Protein phosphatase 1 regulatory subunit 21 (PPP1R21), Gallus gallus [Q5ZL12]

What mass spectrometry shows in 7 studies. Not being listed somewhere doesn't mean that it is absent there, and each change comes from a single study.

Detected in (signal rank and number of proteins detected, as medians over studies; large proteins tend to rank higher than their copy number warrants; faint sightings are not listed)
- chondrogenic micromass culture; no. 1800 of 5900 (1 study)
- DT40 cells; no. 1900 of 5100 (2 studies, 1800 to 2000)
- liver; no. 2200 of 5300 (1 study)
- brain; no. 2500 of 6300 (1 study)
- bursa of Fabricius (Gallus gallus with Reticuloendotheliosis virus); no. 2700 of 5600 (1 study)
- midbrain; no. 3500 of 5800 (1 study)